== E3 ubiquitin-protein ligase SIAH1B (Siah1b) in Mus musculus ==

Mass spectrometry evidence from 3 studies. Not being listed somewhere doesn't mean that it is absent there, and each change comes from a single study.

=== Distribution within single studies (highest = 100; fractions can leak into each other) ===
* MII oocytes 100, late 1-cell embryo 56, late 2-cell embryo 45, 4-cell embryo 36, down to morula 28

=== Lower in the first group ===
* LB100 vs control shRNA without drug, both after 3 h telomere uncapping at 37 °C — TRF2ts Trf2-/-;p53-/- mouse embryonic fibroblasts — 1.8x (n=3)

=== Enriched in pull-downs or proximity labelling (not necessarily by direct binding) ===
* EGFP-Fis1 pull-down vs EGFP-OMP25 pull-down — anti-GFP pull-downs from mouse fibroblasts expressing EGFP-tagged bait — 7.6x (n=3)